== RNGTT (mRNA-capping enzyme), Gallus gallus ==

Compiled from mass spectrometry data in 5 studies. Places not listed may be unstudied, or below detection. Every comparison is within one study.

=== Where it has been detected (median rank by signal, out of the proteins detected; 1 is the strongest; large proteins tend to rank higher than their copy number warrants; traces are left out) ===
bursa of Fabricius (Gallus gallus with Reticuloendotheliosis virus) [rank 1700 of 5600 (1 study)]
chondrogenic micromass culture [rank 3300 of 5900 (1 study)]
DT40 cells [rank 3600 of 6100 (1 study)]
brain [rank 4000 of 6300 (1 study)]

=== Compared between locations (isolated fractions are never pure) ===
Gallus gallus embryo cells | migrasomes (trypsin) vs cell body | 1.5× lower (n=2)